**Acididesulfobacillus acetoxydans GDP-6-deoxy-D-mannose reductase (DEACI_0201)**

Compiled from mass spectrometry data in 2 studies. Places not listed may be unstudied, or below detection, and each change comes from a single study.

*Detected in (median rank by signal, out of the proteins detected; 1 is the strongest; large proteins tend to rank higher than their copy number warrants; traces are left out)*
- cultured cells | #690 of 1500 (1 study)

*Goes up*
- nitrate vs sulfate as electron acceptor — Acididesulfobacillus acetoxydans cultures — 2.3× (n=4)

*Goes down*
- pH 3.9 vs pH 5.0 growth — Acididesulfobacillus acetoxydans strain INE biomass grown in batch bioreactors on glycerol and sulfate — 2.3× (n=2)